**Arabidopsis thaliana Phosphoglycerate kinase 2, chloroplastic (At1g56190)**

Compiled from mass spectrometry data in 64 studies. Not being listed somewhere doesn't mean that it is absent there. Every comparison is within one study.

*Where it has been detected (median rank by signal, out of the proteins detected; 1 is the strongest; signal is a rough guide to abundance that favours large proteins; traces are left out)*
seedling (Arabidopsis thaliana with Actinacidiphila bryophytorum) — rank 19 of 2400 (1 study)
seedling (Arabidopsis thaliana with Actinacidiphila cocklensis) — rank 22 of 2400 (1 study)
rosette — rank 50 of 3100 (4 studies, 18 to 220)
shoot — rank 200 of 4100 (6 studies, 7 to 500)
leaf — rank 200 of 2300 (16 studies, middle half 170 to 310)
seedling — rank 260 of 3800 (19 studies, middle half 70 to 730)
whole plant — rank 590 of 4500 (4 studies, 230 to 810)
root — rank 790 of 5700 (6 studies, 47 to 2200)
leaf epidermis (Arabidopsis thaliana with Fusarium graminearum) — rank 700 of 3600 (1 study)
leaf epidermis — rank 710 of 3700 (1 study)
cultured cells — rank 780 of 3500 (3 studies, 450 to 1600)
seed — rank 1200 of 7800 (1 study)
cell suspension culture — rank 1100 of 4800 (1 study)
leaf trichomes — rank 590 of 940 (1 study)
dry seed — rank 1100 of 2800 (1 study)
mature pollen — rank 2200 of 3700 (1 study)

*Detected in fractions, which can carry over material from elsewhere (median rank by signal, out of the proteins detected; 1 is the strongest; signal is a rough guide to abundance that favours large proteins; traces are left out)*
leaf nuclei, nuclear extract — rank 140 of 1600 (1 study)
leaf, apoplastic fluid — rank 250 of 1300 (1 study)
hypocotyl, cytosol — rank 540 of 2900 (1 study)
leaf, chloroplasts — rank 390 of 1400 (1 study)
leaf, membranes — rank 430 of 1500 (1 study)
cell suspension culture, soluble fraction — rank 1100 of 6000 (1 study)

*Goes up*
72 h vs 48 h after imbibition [seeds of Arabidopsis thaliana Col-0]: 2.1× (n=3)
24 h white light vs 0 h (etiolated) [whole seedlings of Arabidopsis thaliana Col-0 grown 3 days in the dark]: 1.7× (n=3)
48 h white light vs 0 h (etiolated) [whole seedlings of Arabidopsis thaliana Col-0 grown 3 days in the dark]: 2.3× (n=3)
72 h white light vs 0 h (etiolated) [whole seedlings of Arabidopsis thaliana Col-0 grown 3 days in the dark]: 3.8× (n=3)
96 h white light vs 0 h (etiolated) [whole seedlings of Arabidopsis thaliana Col-0 grown 3 days in the dark]: 3.9× (n=3)
light-grown vs dark-grown [Arabidopsis thaliana cell suspension cultures]: 1.6× (n=4)

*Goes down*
gun1-101 clpc1 double mutant (20 days) vs wild type (11 days) [seedlings of Arabidopsis thaliana Col-0]: 1.5× (n=3)
150 mM NaCl for 2 days vs untreated, in Col-0 [seedlings of Arabidopsis thaliana Col-0]: 1.6× (n=3)
lincomycin vs untreated, in Col-0 [6-day-old Arabidopsis thaliana Col-0 seedlings]: 11× (n=3)
lincomycin vs untreated, in gun1-102 mutant [6-day-old Arabidopsis thaliana gun1-102 mutant seedlings]: 13× (n=3)
carbon starvation vs control with carbon, in atg7 knockout [Arabidopsis thaliana plants]: 1.7× (n=4)

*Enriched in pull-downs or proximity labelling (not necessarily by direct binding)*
MKK1-TurboID pull-down vs TurboID alone [streptavidin-enriched biotinylated proteins from aerial parts of estradiol-induced transgenic Arabidopsis thaliana plants]: 6.2× (n=3)

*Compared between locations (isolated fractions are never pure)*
purified trichomes vs trichome-depleted leaf [Arabidopsis thaliana]: 24× lower (n=4)